Title: Bcl2l14 Apoptosis facilitator Bcl-2-like protein 14, Rattus norvegicus

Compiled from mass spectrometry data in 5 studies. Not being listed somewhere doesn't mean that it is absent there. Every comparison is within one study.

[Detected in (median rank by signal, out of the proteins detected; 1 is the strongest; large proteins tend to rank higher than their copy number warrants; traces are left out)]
• prostate	no. 1500 of 3900 (1 study)
• submandibular gland	no. 2200 of 4700 (1 study)
• kidney	no. 4500 of 7600 (2 studies, 4400 to 4600)
• INS-1E cells	no. 6500 of 10000 (1 study)

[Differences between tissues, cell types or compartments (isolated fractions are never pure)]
• Rattus norvegicus INS-1E cells | cytoplasm vs total lysate | 1.6-fold higher (n=3)